# Macaca fascicularis FMNL2 (Formin like 2) [A0A2K5U905]

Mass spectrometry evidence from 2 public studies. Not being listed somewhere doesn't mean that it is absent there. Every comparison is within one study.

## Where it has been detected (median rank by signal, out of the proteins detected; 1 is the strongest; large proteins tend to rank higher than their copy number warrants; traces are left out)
* spinal cord  #290 of 5200 (1 study)
* cerebral cortex  #840 of 5300 (1 study)
* liver  #1900 of 4300 (1 study)